# Escherichia coli Carbamate kinase-like protein YqeA (yqeA)

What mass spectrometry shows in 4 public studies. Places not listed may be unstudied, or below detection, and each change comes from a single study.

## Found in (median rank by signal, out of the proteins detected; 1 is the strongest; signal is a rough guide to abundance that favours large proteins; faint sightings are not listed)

* biofilm; #1100 of 1800 (1 study)

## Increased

* corramycin (0.125x MIC) vs DMSO [Escherichia coli ATCC 25922 cells grown in LB to early stationary phase]: 2.3x (n=4)

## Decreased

* lon E240K suppressor vs rnpA49 parent, both at 30 C [Escherichia coli K-12 MG1655 cultures]: 2.1x (n=2)
* lon E240K suppressor vs rnpA49 parent, both at 40 C [Escherichia coli K-12 MG1655 cultures]: 1.4x (n=2)
* stationary phase (22 h) vs exponential phase (3 h) [Escherichia coli BLR(DE3) cells grown in Luria Bertani broth]: 5.8x (n=5)